## Arabidopsis thaliana ABCG29 (ABC transporter G family member 29)

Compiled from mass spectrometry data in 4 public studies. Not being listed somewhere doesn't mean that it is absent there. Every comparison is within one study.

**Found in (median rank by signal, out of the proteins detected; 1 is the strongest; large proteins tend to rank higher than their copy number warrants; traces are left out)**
- root — #2800 of 6200 (2 studies, 1700 to 3800)

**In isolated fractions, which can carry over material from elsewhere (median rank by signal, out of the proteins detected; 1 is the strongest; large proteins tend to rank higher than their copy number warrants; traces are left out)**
- root, plasma membrane — #810 of 4800 (1 study)

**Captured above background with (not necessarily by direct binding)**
- streptavidin pull-downs from roots of Arabidopsis thaliana seedlings fed biotin | CASP1-TurboID vs cytosolic TurboID | quantified only in CASP1-TurboID (n=3)